Dgkb (Diacylglycerol kinase beta), Rattus norvegicus

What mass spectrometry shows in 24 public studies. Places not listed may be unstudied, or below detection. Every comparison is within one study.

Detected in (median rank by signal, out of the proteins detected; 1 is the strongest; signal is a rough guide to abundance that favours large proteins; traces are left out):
nucleus accumbens — #930 of 5900 (2 studies, 490 to 1400)
frontal cortex — #1000 of 5800 (2 studies, 800 to 1300)
lateral septum — #1100 of 3800 (1 study)
medial prefrontal cortex — #1300 of 4500 (1 study)
medial amygdala — #1400 of 4500 (1 study)
brain — #1200 of 3300 (5 studies, 970 to 2300)
neocortex — #1300 of 3300 (1 study)
hippocampus — #1700 of 4600 (8 studies, middle half 1300 to 1800)
cerebellum molecular layer — #2300 of 5100 (1 study)
cerebellar white matter — #2800 of 4900 (1 study)
spinal cord — #3500 of 6200 (3 studies, 3000 to 4300)
neurointermediate lobe of pituitary — #3700 of 6800 (1 study)

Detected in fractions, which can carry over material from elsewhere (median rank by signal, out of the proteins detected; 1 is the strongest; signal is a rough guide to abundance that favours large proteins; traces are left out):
striatum, membranes — #410 of 2400 (1 study)
frontal cortex, synaptosomes — #770 of 6700 (1 study)

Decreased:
spinal cord of adult Sprague-Dawley rats; cryoapplication spinal cord injury site vs intact (15 h): 2-fold (n=2)